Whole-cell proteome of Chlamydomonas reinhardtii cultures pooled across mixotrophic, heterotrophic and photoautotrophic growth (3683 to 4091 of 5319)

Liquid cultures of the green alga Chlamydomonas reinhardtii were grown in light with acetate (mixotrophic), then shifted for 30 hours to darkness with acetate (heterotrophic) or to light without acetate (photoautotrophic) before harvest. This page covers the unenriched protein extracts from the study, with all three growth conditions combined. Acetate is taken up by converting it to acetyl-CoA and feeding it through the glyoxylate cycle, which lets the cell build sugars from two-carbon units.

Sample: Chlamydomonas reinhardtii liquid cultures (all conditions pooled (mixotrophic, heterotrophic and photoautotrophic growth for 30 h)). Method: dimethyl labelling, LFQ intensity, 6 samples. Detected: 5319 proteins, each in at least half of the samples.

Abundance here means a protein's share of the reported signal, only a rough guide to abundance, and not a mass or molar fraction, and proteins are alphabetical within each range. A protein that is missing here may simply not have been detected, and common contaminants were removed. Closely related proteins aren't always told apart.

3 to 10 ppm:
gene name	description
BLD10	Basal body protein 10
CFAP45	Cilia- and flagella-associated protein 45
CHLREDRAFT_32523	Acyl-lipid (7-3)-desaturase, chloroplastic
CHLRE_01g004250v5	Dynein light chain Tctex1
CHLRE_01g004400v5	Uncharacterized protein
CHLRE_01g005813v5	Uncharacterized protein
CHLRE_01g009900v5	Uncharacterized protein
CHLRE_01g010848v5	Pyridoxal phosphate homeostasis protein
CHLRE_01g012800v5	Uncharacterized protein
CHLRE_01g013801v5	Tocopherol cyclase
CHLRE_01g016950v5	Protein farnesyltransferase/geranylgeranyltransferase type-1 subunit alpha
CHLRE_01g018600v5	BAP29/BAP31 transmembrane domain-containing protein
CHLRE_01g021750v5	Uncharacterized protein
CHLRE_01g021950v5	Dynein heavy chain
CHLRE_01g024650v5	C-type lectin domain-containing protein
CHLRE_01g027850v5	NADH:ubiquinone oxidoreductase intermediate-associated protein 30 domain-containing protein
CHLRE_01g029850v5	non-specific serine/threonine protein kinase
CHLRE_01g031700v5	Methyltransferase FkbM domain-containing protein
CHLRE_01g032250v5	NF-kappa-B-activating protein C-terminal domain-containing protein
CHLRE_01g038151v5	Bromo domain-containing protein
CHLRE_01g040200v5	non-specific serine/threonine protein kinase
CHLRE_01g040450v5	Histidine-containing phosphotransfer protein
CHLRE_01g043100v5	Secondary thiamine-phosphate synthase enzyme
CHLRE_01g044150v5	U6 small nuclear RNA (adenine-(43)-N(6))-methyltransferase
CHLRE_01g045150v5	PhoD-like phosphatase domain-containing protein
CHLRE_01g046850v5	E2 ubiquitin-conjugating enzyme
CHLRE_01g048750v5	PROP1-like PPR domain-containing protein
CHLRE_01g048900v5	Bromo domain-containing protein
CHLRE_01g049350v5	Peptidase M50 domain-containing protein
CHLRE_01g051450v5	Histone deacetylase complex subunit SAP30 Sin3 binding domain-containing protein
CHLRE_01g063267v5	Bystin
CHLRE_01g070567v5	DNA-directed RNA polymerase I subunit rpa49
CHLRE_02g074100v5	Uncharacterized protein
CHLRE_02g074150v5	histidine kinase
CHLRE_02g074300v5	Nucleolar pre-ribosomal-associated protein 1 N-terminal domain-containing protein
CHLRE_02g075100v5	Uncharacterized protein
CHLRE_02g075850v5	Protein kinase domain-containing protein
CHLRE_02g076200v5	Alpha-aminoacylpeptide hydrolase
CHLRE_02g077700v5	Rab-GAP TBC domain-containing protein
CHLRE_02g077800v5	Flagellar associated protein
CHLRE_02g081100v5	GRAM domain-containing protein
CHLRE_02g082600v5	Uncharacterized protein
CHLRE_02g083065v5	Aminopeptidase P N-terminal domain-containing protein
CHLRE_02g083354v5	Uncharacterized protein
CHLRE_02g084050v5	Translocation protein SEC62
CHLRE_02g086050v5	Pseudouridine synthase I TruA alpha/beta domain-containing protein
CHLRE_02g088800v5	RRM domain-containing protein
CHLRE_02g091750v5	CBM20 domain-containing protein
CHLRE_02g092050v5	Mitochondrial carrier protein
CHLRE_02g095074v5	Uncharacterized protein
CHLRE_02g095081v5	Uncharacterized protein
CHLRE_02g095111v5	Uncharacterized protein
CHLRE_02g097950v5	Uncharacterized protein
CHLRE_02g103050v5	Uncharacterized protein
CHLRE_02g107550v5	Uncharacterized protein
CHLRE_02g108300v5	Uncharacterized protein
CHLRE_02g110400v5	Uncharacterized protein
CHLRE_02g110700v5	Uncharacterized protein
CHLRE_02g111000v5	Nucleotide-diphospho-sugar transferase domain-containing protein
CHLRE_02g112650v5	HIG1 domain-containing protein
CHLRE_02g112750v5	SBP-type domain-containing protein
CHLRE_02g113050v5	glycerophosphodiester phosphodiesterase
CHLRE_02g115250v5	Uncharacterized protein
CHLRE_02g115900v5	Uncharacterized protein
CHLRE_02g116300v5	Spt4/RpoE2 zinc finger domain-containing protein
CHLRE_02g141626v5	type I protein arginine methyltransferase
CHLRE_02g141900v5	GOLD domain-containing protein
CHLRE_02g144000v5	Pseudouridine-5'-phosphate glycosidase
CHLRE_02g146050v5	Acetyl-CoA C-acetyltransferase
CHLRE_03g144204v5	Glycolipid transfer protein domain-containing protein
CHLRE_03g144767v5	Diphthine--ammonia ligase
CHLRE_03g146627v5	GS catalytic domain-containing protein
CHLRE_03g149150v5	Uncharacterized protein
CHLRE_03g151250v5	Uncharacterized protein
CHLRE_03g151650v5	Uncharacterized protein
CHLRE_03g156700v5	Uncharacterized protein
CHLRE_03g157300v5	poly(A)-specific ribonuclease
CHLRE_03g158150v5	Uncharacterized protein
CHLRE_03g159400v5	THIF-type NAD/FAD binding fold domain-containing protein
CHLRE_03g164150v5	ABC transporter domain-containing protein
CHLRE_03g165450v5	Uncharacterized protein
CHLRE_03g167101v5	Uncharacterized protein
CHLRE_03g168050v5	Bromo domain-containing protein
CHLRE_03g172600v5	RING-type domain-containing protein
CHLRE_03g174300v5	Uncharacterized protein
CHLRE_03g175500v5	Uncharacterized protein
CHLRE_03g176700v5	Small ribosomal subunit protein mS29
CHLRE_03g179941v5	Uncharacterized protein
CHLRE_03g181600v5	Uncharacterized protein
CHLRE_03g181750v5	Uncharacterized protein
CHLRE_03g184300v5	Rhodanese domain-containing protein
CHLRE_03g185650v5	Cilia- and flagella-associated protein 251
CHLRE_03g187250v5	DoxX family protein
CHLRE_03g188001v5	Uncharacterized protein
CHLRE_03g188450v5	DUF7886 domain-containing protein
CHLRE_03g188550v5	ATP-dependent RNA helicase
CHLRE_03g191200v5	Small RNA 2'-O-methyltransferase
CHLRE_03g193250v5	2'-phosphotransferase
CHLRE_03g199950v5	Uncharacterized protein
CHLRE_03g200651v5	RING-type domain-containing protein
CHLRE_03g200991v5	Protein BCCIP homolog
CHLRE_03g201327v5	NADP-dependent oxidoreductase domain-containing protein
CHLRE_03g201439v5	Serine hydrolase domain-containing protein
CHLRE_03g202000v5	Kinesin motor domain-containing protein
CHLRE_03g205809v5	5'-3' exonuclease domain-containing protein
CHLRE_03g207041v5	Serine aminopeptidase S33 domain-containing protein
CHLRE_03g208050v5	3-hydroxyacyl-[acyl-carrier-protein] dehydratase
CHLRE_03g210513v5	NADH:flavin oxidoreductase/NADH oxidase N-terminal domain-containing protein
CHLRE_03g210849v5	Protein kinase domain-containing protein
CHLRE_03g211745v5	Uncharacterized protein
CHLRE_03g213649v5	Helicase C-terminal domain-containing protein
CHLRE_04g214097v5	DEX1 C-terminal domain-containing protein
CHLRE_04g215400v5	Protein kinase domain-containing protein
CHLRE_04g217750v5	Uncharacterized protein
CHLRE_04g217952v5	C2HC/C3H-type domain-containing protein
CHLRE_04g218050v5	RWP-RK domain-containing protein
CHLRE_04g218850v5	Brix domain-containing protein
CHLRE_04g221600v5	Uncharacterized protein
CHLRE_04g223250v5	Limiting CO2-inducible protein B/C beta carbonyic anhydrase domain-containing protein
CHLRE_04g224250v5	Uncharacterized protein
CHLRE_04g229494v5	PPM-type phosphatase domain-containing protein
CHLRE_04g232602v5	Thioredoxin domain-containing protein
CHLRE_05g232300v5	MYND-type domain-containing protein
CHLRE_05g232600v5	Peptidase M11 gametolysin domain-containing protein
CHLRE_05g234200v5	R3H domain-containing protein
CHLRE_05g234645v5	Cation/H+ exchanger transmembrane domain-containing protein
CHLRE_05g234648v5	PHD finger-like domain-containing protein 5A
CHLRE_05g238650v5	Pherophorin domain-containing protein
CHLRE_05g239100v5	tetrahydrofolate synthase
CHLRE_05g239500v5	Uncharacterized protein
CHLRE_05g240300v5	Uncharacterized protein
CHLRE_05g241634v5	Uncharacterized protein
CHLRE_05g244900v5	AI-2E family transporter
CHLRE_05g248000v5	Uncharacterized protein
CHLRE_05g248600v5	HMA domain-containing protein
CHLRE_06g248850v5	non-specific serine/threonine protein kinase
CHLRE_06g249150v5	mitogen-activated protein kinase kinase
CHLRE_06g249200v5	Actin-related protein
CHLRE_06g249650v5	protein-serine/threonine phosphatase
CHLRE_06g251900v5	Membrane insertase YidC/Oxa/ALB C-terminal domain-containing protein
CHLRE_06g252100v5	E3 ubiquitin-protein ligase listerin
CHLRE_06g262300v5	PPIase cyclophilin-type domain-containing protein
CHLRE_06g263150v5	PPM-type phosphatase domain-containing protein
CHLRE_06g264400v5	SANT domain-containing protein
CHLRE_06g265950v5	AAA+ ATPase domain-containing protein
CHLRE_06g268700v5	Uncharacterized protein
CHLRE_06g274500v5	RRM domain-containing protein
CHLRE_06g274550v5	Protein kinase domain-containing protein
CHLRE_06g278172v5	R-SNARE protein, VAMP71-family
CHLRE_06g278178v5	Uncharacterized protein
CHLRE_06g278230v5	Protein kinase domain-containing protein
CHLRE_06g278238v5	Small EDRK-rich factor-like N-terminal domain-containing protein
CHLRE_06g279500v5	Uncharacterized protein
CHLRE_06g280300v5	HECT-type E3 ubiquitin transferase
CHLRE_06g280800v5	Tetratricopeptide SHNi-TPR domain-containing protein
CHLRE_06g283550v5	Caltractin
CHLRE_06g285150v5	L-ascorbate peroxidase
CHLRE_06g286850v5	NADAR domain-containing protein
CHLRE_06g287400v5	cyclin-dependent kinase
CHLRE_06g290150v5	DUF7912 domain-containing protein
CHLRE_06g291400v5	GHMP kinase N-terminal domain-containing protein
CHLRE_06g291900v5	Phosducin domain-containing protein
CHLRE_06g295200v5	Uncharacterized protein
CHLRE_06g295600v5	Uncharacterized protein
CHLRE_06g296850v5	Deleted in lung and esophageal cancer protein 1 Ig-like domain-containing protein
CHLRE_06g297550v5	Transcription initiation factor TFIID subunit 8
CHLRE_06g299050v5	Acyltransferase
CHLRE_06g299350v5	Transmembrane protein 45B
CHLRE_06g299850v5	Uncharacterized protein
CHLRE_06g300900v5	mRNA export factor GLE1
CHLRE_06g305200v5	C2H2-type domain-containing protein
CHLRE_06g305600v5	Alcohol dehydrogenase-like N-terminal domain-containing protein
CHLRE_06g305750v5	C2 domain-containing protein
CHLRE_06g307850v5	Uncharacterized protein
CHLRE_06g308150v5	J domain-containing protein
CHLRE_07g315350v5	Rab-GAP TBC domain-containing protein
CHLRE_07g322800v5	Uncharacterized protein
CHLRE_07g325732v5	Uncharacterized protein
CHLRE_07g330700v5	Cilia- and flagella-associated protein 91
CHLRE_07g332550v5	Uncharacterized protein
CHLRE_07g333535v5	Ion transport domain-containing protein
CHLRE_07g336050v5	Uncharacterized protein
CHLRE_07g340150v5	Uncharacterized protein
CHLRE_07g340650v5	ER membrane protein complex subunit 7 beta-sandwich domain-containing protein
CHLRE_07g340950v5	Nucleotide-diphospho-sugar transferase domain-containing protein
CHLRE_07g342800v5	2-oxoadipate dioxygenase/decarboxylase
CHLRE_07g347980v5	ABC1 atypical kinase-like domain-containing protein
CHLRE_07g348250v5	Ribosome biogenesis protein NOP53
CHLRE_07g349300v5	Uncharacterized protein
CHLRE_07g351750v5	rRNA processing protein EBP2
CHLRE_07g352251v5	RNA helicase
CHLRE_07g356150v5	CAAX prenyl protease
CHLRE_07g357450v5	Uncharacterized protein
CHLRE_08g358539v5	Activator of Hsp90 ATPase AHSA1-like N-terminal domain-containing protein
CHLRE_08g358751v5	Uncharacterized protein
CHLRE_08g362750v5	Endonuclease
CHLRE_08g367800v5	Nudix hydrolase domain-containing protein
CHLRE_08g377100v5	adenylate kinase
CHLRE_08g380151v5	PHD-type domain-containing protein
CHLRE_08g383950v5	Uncharacterized protein
CHLRE_09g387300v5	Pinin/SDK/MemA protein domain-containing protein
CHLRE_09g389245v5	J domain-containing protein
CHLRE_09g390750v5	EGF-like domain-containing protein
CHLRE_09g390801v5	Radical SAM core domain-containing protein
CHLRE_09g392766v5	Uncharacterized protein
CHLRE_09g393800v5	Uncharacterized protein
CHLRE_09g395500v5	TOG domain-containing protein
CHLRE_09g396363v5	Uncharacterized protein
CHLRE_09g396587v5	Uncharacterized protein
CHLRE_09g396900v5	NAD(+) diphosphatase
CHLRE_09g398252v5	Uncharacterized protein
CHLRE_09g399650v5	Uncharacterized protein
CHLRE_09g400367v5	Uncharacterized protein
CHLRE_09g401700v5	Uncharacterized protein
CHLRE_09g404100v5	Chloride channel protein
CHLRE_09g405750v5	Carbonic anhydrase
CHLRE_09g412150v5	Pentacotripeptide-repeat region of PRORP domain-containing protein
CHLRE_09g413050v5	BZIP domain-containing protein
CHLRE_09g413750v5	4-aminobutyrate aminotransferase
CHLRE_09g414250v5	Alpha-1,3-glucosyltransferase
CHLRE_09g415400v5	Uncharacterized protein
CHLRE_09g415450v5	Kinesin-like protein
CHLRE_10g419600v5	Cyclic phosphodiesterase
CHLRE_10g421950v5	WW domain-containing protein
CHLRE_10g424750v5	Pyruvate, phosphate dikinase
CHLRE_10g426000v5	Ubiquitin-related modifier 1 homolog
CHLRE_10g428500v5	Fe2OG dioxygenase domain-containing protein
CHLRE_10g429000v5	UBC core domain-containing protein
CHLRE_10g432400v5	Uncharacterized protein
CHLRE_10g435350v5	Uncharacterized protein
CHLRE_10g436100v5	Protein kinase domain-containing protein
CHLRE_10g438650v5	adenylate kinase
CHLRE_10g438950v5	Uncharacterized protein
CHLRE_10g442000v5	Uncharacterized protein
CHLRE_10g444100v5	U-box domain-containing protein
CHLRE_10g444150v5	Uncharacterized protein
CHLRE_10g444500v5	Uncharacterized protein
CHLRE_10g445750v5	Uncharacterized protein
CHLRE_10g446300v5	Methyltransferase type 11 domain-containing protein
CHLRE_10g446500v5	Uncharacterized protein
CHLRE_10g447950v5	Uncharacterized protein
CHLRE_10g448950v5	Endonuclease/exonuclease/phosphatase domain-containing protein
CHLRE_10g450650v5	C2 domain-containing protein
CHLRE_10g453350v5	RING-type domain-containing protein
CHLRE_10g454025v5	Peroxisomal membrane protein PEX14
CHLRE_10g455190v5	Rhamnosyl O-methyltransferase
CHLRE_10g455500v5	Uncharacterized protein
CHLRE_10g457100v5	Nitroreductase domain-containing protein
CHLRE_10g457150v5	Protein FAM91A1
CHLRE_10g462200v5	protein acetyllysine N-acetyltransferase
CHLRE_10g463250v5	F-box domain-containing protein
CHLRE_10g463700v5	Uncharacterized protein
CHLRE_10g464650v5	Uncharacterized protein
CHLRE_10g466300v5	Uncharacterized protein
CHLRE_10g466450v5	RRM domain-containing protein
CHLRE_10g466800v5	UspA domain-containing protein
CHLRE_11g467541v5	CBS domain-containing protein
CHLRE_11g467620v5	Uncharacterized protein
CHLRE_11g467630v5	Amidase domain-containing protein
CHLRE_11g467681v5	PX domain-containing protein
CHLRE_11g467705v5	V-type proton ATPase subunit a
CHLRE_11g467753v5	Heme oxygenase
CHLRE_11g475400v5	MPN domain-containing protein
CHLRE_11g475600v5	Uncharacterized protein
CHLRE_11g481250v5	AB hydrolase-1 domain-containing protein
CHLRE_12g485750v5	STEEP1 domain-containing protein
CHLRE_12g487200v5	Angio-associated migratory cell protein
CHLRE_12g487400v5	Defective in cullin neddylation protein
CHLRE_12g488100v5	UPF3 domain-containing protein
CHLRE_12g489250v5	Uncharacterized protein
CHLRE_12g492850v5	Uncharacterized protein
CHLRE_12g493400v5	Structural maintenance of chromosomes protein
CHLRE_12g497650v5	Thymocyte nuclear protein 1
CHLRE_12g498150v5	Uncharacterized protein
CHLRE_12g499750v5	RRM domain-containing protein
CHLRE_12g500450v5	Uncharacterized protein
CHLRE_12g501600v5	BZIP domain-containing protein
CHLRE_12g501800v5	Uncharacterized protein
CHLRE_12g502300v5	Uncharacterized protein
CHLRE_12g504350v5	Serine aminopeptidase S33 domain-containing protein
CHLRE_12g505650v5	Uncharacterized protein
CHLRE_12g507550v5	Uncharacterized protein
CHLRE_12g508550v5	3-methyl-2-oxobutanoate hydroxymethyltransferase
CHLRE_12g508850v5	Uncharacterized protein
CHLRE_12g509250v5	Thioredoxin domain-containing protein
CHLRE_12g510550v5	Uncharacterized protein
CHLRE_12g511700v5	Uncharacterized protein
CHLRE_12g512550v5	Uncharacterized protein
CHLRE_12g513701v5	RNA helicase
CHLRE_12g514900v5	Mitochondrial import inner membrane translocase subunit
CHLRE_12g515700v5	Uncharacterized protein
CHLRE_12g516500v5	Cullin-4
CHLRE_12g518107v5	Uncharacterized protein
CHLRE_12g518200v5	DnaJ homolog subfamily C member 10
CHLRE_12g527650v5	Uncharacterized protein
CHLRE_12g529150v5	protein-serine/threonine phosphatase
CHLRE_12g529550v5	Aurora kinase
CHLRE_12g532800v5	SET domain-containing protein
CHLRE_12g533750v5	HECT-type E3 ubiquitin transferase
CHLRE_12g538000v5	WW domain-containing protein
CHLRE_12g541450v5	Ysc84 actin-binding domain-containing protein
CHLRE_12g553050v5	RRM Nup35-type domain-containing protein
CHLRE_12g555500v5	Nicotinate-nucleotide--dimethylbenzimidazole phosphoribosyltransferase
CHLRE_12g555803v5	FAD/NAD(P)-binding domain-containing protein
CHLRE_12g557950v5	Uncharacterized protein
CHLRE_12g560400v5	J domain-containing protein
CHLRE_13g562250v5	Uncharacterized protein
CHLRE_13g564400v5	Uncharacterized protein
CHLRE_13g564900v5	ABC transporter, multidrug resistance associated protein
CHLRE_13g565250v5	UspA domain-containing protein
CHLRE_13g565260v5	Protein kinase domain-containing protein
CHLRE_13g565550v5	DNA-directed RNA polymerase RBP11-like dimerisation domain-containing protein
CHLRE_13g573150v5	5'-nucleotidase
CHLRE_13g575750v5	Metallo-beta-lactamase domain-containing protein
CHLRE_13g578950v5	Nucleolar 27S pre-rRNA processing Urb2/Npa2 C-terminal domain-containing protein
CHLRE_13g581900v5	SET domain-containing protein
CHLRE_13g583600v5	Uncharacterized protein
CHLRE_13g584250v5	Uncharacterized protein
CHLRE_13g586000v5	AMP-dependent synthetase/ligase domain-containing protein
CHLRE_13g586450v5	N-acetyltransferase domain-containing protein
CHLRE_13g592000v5	Protein kinase domain-containing protein
CHLRE_13g603750v5	Potassium channel domain-containing protein
CHLRE_13g606850v5	Uncharacterized protein
CHLRE_14g611700v5	LysM domain-containing protein
CHLRE_14g612500v5	Protein farnesyltransferase subunit beta
CHLRE_14g612800v5	Uncharacterized protein
CHLRE_14g614550v5	Tbc2 translation factor, chloroplastic
CHLRE_14g614600v5	Uncharacterized protein
CHLRE_14g617100v5	Uncharacterized protein
CHLRE_14g617300v5	Signal peptide peptidase
CHLRE_14g618400v5	ABC transporter domain-containing protein
CHLRE_14g618750v5	EF-hand domain-containing protein
CHLRE_14g623150v5	Cleavage/polyadenylation specificity factor A subunit N-terminal domain-containing protein
CHLRE_14g624500v5	Exoribonuclease phosphorolytic domain-containing protein
CHLRE_14g626400v5	Cytochrome P450
CHLRE_14g627900v5	Splicing factor subunit
CHLRE_14g628350v5	Uncharacterized protein
CHLRE_14g632767v5	Phosphotyrosine protein phosphatase I domain-containing protein
CHLRE_15g637282v5	Uncharacterized protein
CHLRE_15g639550v5	Uncharacterized protein
CHLRE_16g647500v5	Peptidase M16 C-terminal domain-containing protein
CHLRE_16g649100v5	Protein kinase domain-containing protein
CHLRE_16g649600v5	Uncharacterized protein
CHLRE_16g650151v5	microtubule-severing ATPase
CHLRE_16g650500v5	ApaG domain-containing protein
CHLRE_16g655050v5	Uncharacterized protein
CHLRE_16g659050v5	Mandelate racemase/muconate lactonizing enzyme C-terminal domain-containing protein
CHLRE_16g661550v5	Uncharacterized protein
CHLRE_16g662852v5	Pre-mRNA processing factor 4 (PRP4)-like domain-containing protein
CHLRE_16g664500v5	ADP-ribosylation factor-like protein 6
CHLRE_16g665800v5	Starch synthase, chloroplastic/amyloplastic
CHLRE_16g667850v5	Deoxyuridine 5'-triphosphate nucleotidohydrolase
CHLRE_16g670100v5	Uncharacterized protein
CHLRE_16g671450v5	FAD dependent oxidoreductase domain-containing protein
CHLRE_16g671800v5	Phospholipid/glycerol acyltransferase domain-containing protein
CHLRE_16g672100v5	3'-5' exonuclease domain-containing protein
CHLRE_16g672397v5	protein-serine/threonine phosphatase
CHLRE_16g673617v5	Prokaryotic-type class I peptide chain release factors domain-containing protein
CHLRE_16g683500v5	DEAD box RNA helicase
CHLRE_16g683707v5	Uncharacterized protein
CHLRE_16g684250v5	Uncharacterized protein
CHLRE_16g684900v5	Uncharacterized protein
CHLRE_16g685700v5	Uncharacterized protein
CHLRE_16g688190v5	Importin N-terminal domain-containing protein
CHLRE_16g692000v5	Uncharacterized protein
CHLRE_16g693601v5	Hydroxyproline-rich cell wall protein
CHLRE_17g697334v5	VWFA domain-containing protein
CHLRE_17g698550v5	cyclin-dependent kinase
CHLRE_17g700133v5	Protein kinase domain-containing protein
CHLRE_17g701050v5	C2H2-type domain-containing protein
CHLRE_17g702650v5	HMG box domain-containing protein
CHLRE_17g703600v5	Uncharacterized protein
CHLRE_17g705350v5	Protein kinase domain-containing protein
CHLRE_17g706950v5	Uncharacterized protein
CHLRE_17g708600v5	Histone H2B
CHLRE_17g709350v5	Uncharacterized protein
CHLRE_17g711100v5	Bromo domain-containing protein
CHLRE_17g716700v5	Ubiquitin-like domain-containing protein
CHLRE_17g718600v5	Serine aminopeptidase S33 domain-containing protein
CHLRE_17g718900v5	EF-hand domain-containing protein
CHLRE_17g720400v5	P-type ATPase A domain-containing protein
CHLRE_17g720500v5	Calponin-homology (CH) domain-containing protein
CHLRE_17g726150v5	AAA+ ATPase domain-containing protein
CHLRE_17g726700v5	AMP-dependent synthetase/ligase domain-containing protein
CHLRE_17g731100v5	Uncharacterized protein
CHLRE_17g734709v5	Ubiquitin-like domain-containing protein
CHLRE_17g737200v5	Uncharacterized protein
CHLRE_17g747297v5	peptidyl-tRNA hydrolase
CHLRE_17g747397v5	non-specific serine/threonine protein kinase
CHLRE_17g747847v5	Uncharacterized protein
CHLRE_18g748447v5	NIF system FeS cluster assembly NifU C-terminal domain-containing protein
CHLRE_19g750247v5	NnrU domain-containing protein
CHLRE_19g751347v5	Uncharacterized protein
CHLRE_24g755447v5	Cwf15/Cwc15 cell cycle control protein
CHLRE_50g761447v5	SAM-dependent MTase RsmB/NOP-type domain-containing protein
Cre01.g042050.t1.2	
Cre02.g095900.t1.2	
Cre03.g188800.t1.1	
Cre06.g281100.t1.1	
Cre07.g334800.t2.1	
Cre09.g394213.t1.1	
Cre10.g435250.t1.1	
Cre12.g520950.t1.1	
Cre16.g676150.t1.2	
Cre17.g707950.t1.2	
Mut11	Protein Mut11
POB15	Proteome of basal body protein 15
POC16	Centriole proteome protein 16
PRMT1	Protein arginine N-methyltransferase 1